# Rattus norvegicus Hectd4 (HECT domain E3 ubiquitin protein ligase 4) [F1LZX5]

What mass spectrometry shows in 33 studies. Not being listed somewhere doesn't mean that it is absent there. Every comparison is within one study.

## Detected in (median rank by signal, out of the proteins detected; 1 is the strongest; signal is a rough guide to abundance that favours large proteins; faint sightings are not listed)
neurointermediate lobe of pituitary; rank 960 of 7400 (2 studies, 580 to 1300)
cortical neurons; rank 960 of 4700 (1 study)
hippocampus; rank 1500 of 5200 (6 studies, 860 to 3100)
spinal cord; rank 1800 of 6700 (2 studies, 1100 to 2400)
nucleus accumbens; rank 1900 of 5900 (2 studies, 1600 to 2200)
frontal cortex; rank 1900 of 5800 (2 studies, 960 to 2900)
oligodendrocyte precursor cells; rank 1600 of 3400 (1 study)
medial prefrontal cortex; rank 2000 of 4500 (1 study)
INS-1E cells; rank 3100 of 10000 (1 study)
heart; rank 2300 of 5500 (2 studies, 2100 to 2600)
brain; rank 2100 of 3900 (3 studies, 1800 to 3400)
cerebellar white matter; rank 2400 of 4900 (1 study)
cerebellum molecular layer; rank 2500 of 5100 (1 study)
Sertoli cells; rank 2600 of 4400 (1 study)
trigeminal ganglion; rank 2700 of 4800 (1 study)
spermatids; rank 2600 of 4200 (1 study)
spermatocytes; rank 2700 of 4300 (1 study)
left atrium; rank 3100 of 5600 (1 study)
right atrium; rank 3300 of 5700 (1 study)
medial amygdala; rank 2900 of 4500 (1 study)
primitive heart tube; rank 4200 of 7100 (1 study)
left ventricle; rank 3700 of 5400 (1 study)
cultured neuronal cells; rank 4300 of 6300 (1 study)
bone marrow mesenchymal stromal cells; rank 5100 of 7300 (1 study)

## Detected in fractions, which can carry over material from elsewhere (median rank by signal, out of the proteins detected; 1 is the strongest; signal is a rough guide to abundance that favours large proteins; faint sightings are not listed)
L6 myoblasts, membranes; rank 930 of 6200 (1 study)
frontal cortex, synaptosomes; rank 1000 of 6700 (1 study)
brain, synaptic vesicles; rank 860 of 3200 (1 study)
INS-1E cells, membranes; rank 1900 of 9300 (1 study)
liver, microsomes; rank 1500 of 5400 (1 study)

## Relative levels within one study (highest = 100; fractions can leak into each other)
fractions of INS-1E cells: membranes 100, cytoplasm 52, whole 52, nucleus 49

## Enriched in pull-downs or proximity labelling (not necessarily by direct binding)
GST-14-3-3 epsilon pull-downs from cortical neuron lysate of embryonic rats; wild-type 14-3-3 pull-down vs K49E mutant 14-3-3 pull-down, both with vehicle: quantified only in WT vehicle (n=3)

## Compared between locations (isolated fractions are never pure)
Rattus norvegicus INS-1E cells; membrane fraction vs total lysate: 1.5-fold higher (n=3)
heart tissue of rats; left atrium vs left ventricle: 1.8-fold higher (n=3)
heart tissue of rats; right atrium vs right ventricle: 2-fold higher (n=3)